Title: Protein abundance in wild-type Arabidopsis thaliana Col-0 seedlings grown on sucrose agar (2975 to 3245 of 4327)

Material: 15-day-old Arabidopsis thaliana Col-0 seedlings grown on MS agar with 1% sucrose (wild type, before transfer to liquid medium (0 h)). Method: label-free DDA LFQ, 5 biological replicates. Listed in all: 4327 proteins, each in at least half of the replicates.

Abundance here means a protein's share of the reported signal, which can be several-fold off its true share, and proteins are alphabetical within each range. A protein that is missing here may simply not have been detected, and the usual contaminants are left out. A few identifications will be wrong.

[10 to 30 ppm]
Indole-3-acetaldehyde oxidase (AAO2); ABC transporter B family member 21 (ABCB21); ABC transporter B family member 26, chloroplastic (ABCB26); Alpha carbonic anhydrase 1, chloroplastic (ACA1); Arogenate dehydratase/prephenate dehydratase 2, chloroplastic (ADT2); Aspartokinase 2, chloroplastic (AK2); 5'-adenylylsulfate reductase 3, chloroplastic (APR3); Rac-like GTP-binding protein ARAC5 (ARAC5/ARAC4); TPR3 (At1g04190); Probable methyltransferase PMT8 (At1g04430); (thale cress) hypothetical protein (At1g05270); Ubiquitin-like modifier-activating enzyme 5 (At1g05350); 2-oxoadipate dioxygenase/decarboxylase, chloroplastic (At1g07040); mRNA-decapping enzyme-like protein (At1g08370); (thale cress) hypothetical protein (At1g14710); AT1G19140; Transmembrane emp24 domain-containing protein p24delta5 (At1g21900); (thale cress) hypothetical protein (At1g23440); (thale cress) hypothetical protein (At1g24610); AT1G34220; Uncharacterized protein (At1g48460); RING-type E3 ubiquitin transferase (At1g52780); (thale cress) hypothetical protein (At1g53760); FAD/NAD(P)-binding oxidoreductase family protein (At1g56000); Glucan endo-1,3-beta-glucosidase 8 (At1g64760); AR401 (At1g66680); Nuclear transport factor 2 (NTF2) family protein (At1g71480); MICOS complex subunit Mic10 (At1g72170); Steroid 5-alpha reductase C-terminal domain-containing protein (At1g73650); NADH dehydrogenase [ubiquinone] iron-sulfur protein 8-A, mitochondrial (At1g79010).
Pyridoxamine 5'-phosphate oxidase family protein (At2g04690); CRS2-associated factor 1, chloroplastic (At2g20020); Probable small nuclear ribonucleoprotein G (At2g23930); Alpha/beta-Hydrolases superfamily protein (At2g24280); Putative clathrin assembly protein At2g25430 (At2g25430); At2g28430/T1B3.5 (At2g28430); Tropinone reductase homolog At2g29320 (At2g29320/At2g29300); Berberine bridge enzyme-like 16 (At2g34810); (thale cress) hypothetical protein (At2g35605); Ribosome biogenesis regulatory protein homolog (At2g37990); Uncharacterized protein At2g38710 (At2g38710); Phosphoenolpyruvate carboxylase family protein (At2g43180); Endochitinase At2g43590 (At2g43590); Probable receptor-like protein kinase At2g47060 (At2g47060); (thale cress) hypothetical protein (At3g04710); Pentatricopeptide repeat-containing protein At3g04760, chloroplastic (At3g04760); soluble epoxide hydrolase (At3g05600); AT3G07090 protein (At3g07090); AT3G08600; AT3G12670; Small ribosomal subunit protein mS79 (rPPR3b) (At3g13160); Glucan endo-1,3-beta-glucosidase 4 (At3g13560); GBF-interacting protein 1 N-terminal domain-containing protein (At3g13990); At3g15110 (At3g15110); Serine-threonine kinase receptor-associated protein (At3g15610); At3g17770 (At3g17770); AT3G24160; AT3g25150/MJL12_9 (At3g25150); Probable pre-mRNA-splicing factor ATP-dependent RNA helicase DEAH5 (At3g26560); soluble epoxide hydrolase (At3g51000).
2,3-bisphosphoglycerate-independent phosphoglycerate mutase (At3g53470); Probable proteasome inhibitor (At3g53970); AT3G56010; Probable pre-mRNA-splicing factor ATP-dependent RNA helicase DEAH2 (At3g62310); Malonyl-CoA decarboxylase family protein (At4g04320); Translation initiation factor IF-1, chloroplastic (At4g11175); Probable methyltransferase PMT3 (At4g14360); AT4G21445; Spliceosome associated protein-like (At4g21660); Probable pectate lyase 18 (At4g24780); AT4G29260; Probable small nuclear ribonucleoprotein F (At4g30220); DNA topoisomerase (At4g31210); 2Fe-2S ferredoxin-type domain-containing protein (At4g32590); Tetratricopeptide SHNi-TPR domain-containing protein (At4g37210); AT4G39040; Uncharacterized protein At5g02740 (At5g02740); Cell division related protein-like (At5g06110); Octicosapeptide/Phox/Bem1p family protein (At5g09620); Acyl-CoA N-acyltransferases (NAT) superfamily protein (At5g11340); Uncharacterized protein (At5g11810); CCR4-NOT transcription complex subunit 11 (At5g18420); AT5G22340; ENHANCED DISEASE RESISTANCE protein (DUF1336) (At5g35180); Eukaryotic translation initiation factor 3 subunit J (At5g37475); Uncharacterized protein At5g46420 (At5g46420); (thale cress) hypothetical protein (At5g52960); Probable NAD(P)H dehydrogenase (quinone) FQR1-like 3 (At5g58800); Stress up-regulated Nod 19 protein (At5g61820); Phosphoglycerate mutase family protein (At5g62840).
(thale cress) hypothetical protein (At5g64130); Beta-amylase 1, chloroplastic (BAM1); Probable sodium/metabolite cotransporter BASS1, chloroplastic (BASS1); Beta-adaptin-like protein B (BETAB-AD); Beta-galactosidase 2 (BGAL2); Beta-galactosidase 4 (BGAL4/BGAL12); Adenine nucleotide transporter BT1, chloroplastic/mitochondrial (BT1); Cathepsin B-like protease 3 (CATHB3); DUF21 domain-containing protein At4g14240 (CBSDUF1); ISWI chromatin-remodeling complex ATPase CHR11 (CHR11/CHR17); 3-hydroxyisobutyryl-CoA hydrolase 1 (CHY1); Casein kinase II subunit alpha-2 (CKA2/CKA1/CKA3); CLIP-associated protein (CLASP); Probable calcium-binding protein CML50 (CML50); Cytochrome c oxidase subunit 6a, mitochondrial (COX6A); Calvin cycle protein CP12-2, chloroplastic (CP12-2); N-carbamoylputrescine amidase (CPA); Calcium-dependent protein kinase 9 (CPK9); Protein CHLORORESPIRATORY REDUCTION 7, chloroplastic (CRR7); COP9 signalosome complex subunit 7 (CSN7); Citrate synthase 2, peroxisomal (CSY2); Cullin-3A (CUL3A/CUL3B); Cytochrome P450 89A2 (CYP89A2); 4-hydroxy-tetrahydrodipicolinate synthase 2, chloroplastic (DHDPS2); Dormancy-associated protein homolog 1 (DRMH1); Eukaryotic translation initiation factor 4B1 (EIF4B1); Probable ethanolamine kinase (EMB1187); Pentatricopeptide repeat-containing protein At3g06430, chloroplastic (EMB2750); Early nodulin-like protein 13 (ENODL13); Probable methyltransferase PMT21 (ERD3).
Oleoyl-acyl carrier protein thioesterase 2, chloroplastic (FATA2); Peptidyl-prolyl cis-trans isomerase FKBP17-1, chloroplastic (FKBP17-1); Peptidyl-prolyl cis-trans isomerase FKBP17-2, chloroplastic (FKBP17-2); Peptidyl-prolyl cis-trans isomerase FKBP53 (FKBP53); Protein FREE1 (FREE1); UDP-glucuronate 4-epimerase 6 (GAE6); AP-1 complex subunit gamma-1 (GAMMA-ADR); Polygalacturonate 4-alpha-galacturonosyltransferase (GAUT1); Nuclear pore complex protein GP210 (GB210); Glutathione hydrolase 1 (GGT1); Indole-3-acetic acid-amido synthetase GH3.15 (GH3.15); Protein GID8 homolog (GID8); HIPL1 protein (HIPL1); Heavy metal-associated isoprenylated plant protein 39 (HIPP39); Protein phosphatase inhibitor 2 (I-2); Probable acyl-CoA dehydrogenase IBR3 (IBR3); Protein IQ-DOMAIN 2 (IQD2); Isoamylase 1, chloroplastic (ISA1); Iron-sulfur cluster assembly protein 1 (ISU1); J domain-containing protein required for chloroplast accumulation response 1 (JAC1); Protein KAKU4 (KAKU4); Endoglucanase 25 (KOR); Lycopene beta cyclase, chloroplastic (LCY1); Multicopper oxidase LPR2 (LPR2); Leucine-rich repeat extensin-like protein 5 (LRX5); Multiprotein-bridging factor 1a (MBF1A); Membrane protein of ER body-like protein (MEBL); Protein MODIFIER OF SNC1 1 (MOS1); Histone-binding protein MSI1 (MSI1); Transcription termination factor MTERF4, chloroplastic (MTERF4).
Eukaryotic translation initiation factor NCBP (NCBP); NDR1/HIN1-like protein 12 (NHL12); Protein NRT1/ PTR FAMILY 6.4 (NPF6.4); DNA-directed RNA polymerase II subunit RPB1 (NRPB1); DNA-directed RNA polymerase II subunit 2 (NRPB2); GTP-binding protein OBGC, chloroplastic (OBGL); Outer envelope pore protein 21B, chloroplastic (OEP21B/OEP21A); Protein PALE CRESS, chloroplastic (PAC); Pectin acetylesterase 11 (PAE11); Phenylalanine ammonia-lyase 2 (PAL2); [Pyruvate dehydrogenase (acetyl-transferring)] kinase, mitochondrial (PDK); ATP-dependent 6-phosphofructokinase 7 (PFK7); DNA polymerase alpha catalytic subunit (POLA); Profilin-3 (PRF3); Protein pleiotropic regulatory locus 1 (PRL1); Photosystem II D1 precursor processing protein PSB27-H2, chloroplastic (PSB27-2); Plant UBX domain-containing protein 5 (PUX5); Ras-related protein RABA5a (RABA5A/RABA5B); Glycine-rich RNA-binding protein 3, mitochondrial (RBG3); Protein REGULATOR OF FATTY ACID COMPOSITION 3, chloroplastic (RFC3); Ferredoxin--NADP reductase, root isozyme 2, chloroplastic (RFNR2); Tyrosine-protein phosphatase RLPH2 (RLPH2); Heterogeneous nuclear ribonucleoprotein 1 (RNP1); Large ribosomal subunit protein eL42z/eL42y (RPL36AA); Large ribosomal subunit protein uL30w (RPL7D); 26S proteasome non-ATPase regulatory subunit 1 homolog B (RPN2B); Small ribosomal subunit protein uS17y (RPS11B); Small ribosomal subunit protein eS26z (RPS26B); Sterol carrier protein 2 (SCP2); Succinate dehydrogenase [ubiquinone] iron-sulfur subunit 1, mitochondrial (SDH2-1).
Exocyst complex component SEC3A (SEC3A/SEC3B); Exocyst complex component SEC5A (SEC5A); Small nuclear ribonucleoprotein SmD3b (SMD3B); Signal recognition particle 19 kDa protein (SRP19); Transcription initiation factor TFIID subunit 15b (TAF15B); Protein TRIGALACTOSYLDIACYLGLYCEROL 1, chloroplastic (TGD1); Protein THYLAKOID ASSEMBLY 8, chloroplastic (THA8); Transmembrane 9 superfamily member 2 (TMN2); Serine/threonine-protein phosphatase PP1 isozyme 5 (TOPP5/TOPP2/TOPP1); Thioredoxin H2 (TRX2); Tryptophan synthase beta chain 2, chloroplastic (TSB2); Splicing factor U2af large subunit A (U2AF65A); UDP-glucose 6-dehydrogenase 4 (UGD4); UDP-glycosyltransferase 87A2 (UGT87A2); Protein VAC14 homolog (VAC14); V-type proton ATPase subunit G2 (VHA-G2); WD repeat-containing protein VIP3 (VIP3); Vacuolar sorting protein 18 (VPS18); Protein Ycf2 (ycf2-A); Probable metal-nicotianamine transporter YSL6 (YSL6).

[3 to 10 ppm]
Peroxisomal OPC-8:0-CoA ligase 1 (4CLL5); AP-1 complex subunit sigma-1 (AAP19-1/AAP19-2); ABC transporter G family member 7 (ABCG7); Large ribosomal subunit protein uL3y (ARP2); 1-aminocyclopropane-1-carboxylate oxidase homolog 4 (At1g03400); Zinc finger CCCH domain-containing protein 4 (At1g07360); RRM domain-containing protein (At1g22330); MOSC domain-containing protein (At1g30910); Glutamine-dependent NAD(+) synthetase (At1g55090); Class I peptide chain release factor (At1g62850); At1g77550 (At1g77550); DUF7734 domain-containing protein (At2g01755); (thale cress) hypothetical protein (At2g21270); (thale cress) hypothetical protein (At2g25800); Protease inhibitor (At2g38870); Appr-1-p processing enzyme family protein (At2g40600); Protein transport protein Sec61 subunit beta (At2g45070); Peptidase A1 domain-containing protein (At3g02740); Signal peptidase complex subunit 3A (At3g05230); Translation initiation factor eIF2B subunit beta (At3g07300); (thale cress) hypothetical protein (At3g20680).
Uncharacterized protein (At3g46630); Phosphoglycerate mutase family protein (At3g60440); AT4G02120; AT4g02370 protein (At4g02370); At4g05400 (At4g05400); ER membrane protein complex subunit 3 (At4g12590); (thale cress) hypothetical protein (At4g38690); Acyl-CoA-binding domain-containing protein (At5g04420); ER membrane protein complex subunit 4 (At5g10780); Mitochondrial substrate carrier family protein (At5g15640); NAD(P)-binding Rossmann-fold superfamily protein (At5g15910); AT5g58110/k21l19_90 (At5g58110); Uncharacterized protein At5g65950 (At5g65950); Probable sodium/metabolite cotransporter BASS4, chloroplastic (BASS4); Cytochrome b5 isoform A (CB5-A); Protein COFACTOR ASSEMBLY OF COMPLEX C SUBUNIT B CCB2, chloroplastic (CCB2); Protein COFACTOR ASSEMBLY OF COMPLEX C SUBUNIT B CCB3, chloroplastic (CCB3); Chorismate mutase 1, chloroplastic (CM1); Calmodulin-like protein 10 (CML10); Protein COBRA (COB); Cyclase-like protein 2 (CYCLASE2).
Strigolactone esterase D14 (D14); Glycerol-3-phosphate dehydrogenase [NAD(+)] 1, chloroplastic (DHAPRD); Peptidyl-prolyl cis-trans isomerase FKBP15-1 (FKBP15-1); ATP-dependent zinc metalloprotease FTSH 4, mitochondrial (FTSH4); Hydroxymethylglutaryl-CoA lyase, mitochondrial (HMGCL); Sm-like protein LSM2 (LSM2); Methylthioribose kinase (MTK); NAD(P)H-quinone oxidoreductase subunit T, chloroplastic (ndhT); Nudix hydrolase 19, chloroplastic (NUDT19); Plant intracellular Ras-group-related LRR protein 9 (PIRL9); Probable pectinesterase/pectinesterase inhibitor 17 (PME17); PRA1 family protein F3 (PRA1F3/PRA1F4); Protein RAE1 (RAE1); Polyadenylate-binding protein RBP47C (RBP47C/RBP47C'); DEAD-box ATP-dependent RNA helicase 20 (RH20); Small ribosomal subunit protein eS17w (RPS17D); SUMO-activating enzyme subunit 2 (SAE2); Subtilisin-like protease SBT1.3 (SBT1.3); Serine decarboxylase (SDC); Stromal cell-derived factor 2-like protein (SDF2); Serine/threonine-protein kinase SRK2G (SRK2G/SRK2H).
Mitochondrial import inner membrane translocase subunit TIM50 (TIM50); Receptor-like kinase TMK4 (TMK4); Multifunctional methyltransferase subunit TRM112 homolog A (TRM112A); tRNA (carboxymethyluridine(34)-5-O)-methyltransferase (TRM9); Flavonol 3-O-glucosyltransferase UGT71C4 (UGT71C4); UDP-glucuronic acid decarboxylase 2 (UXS2); Protein WEAK CHLOROPLAST MOVEMENT UNDER BLUE LIGHT 1 (WEB1); 15-cis-zeta-carotene isomerase, chloroplastic (Z-ISO).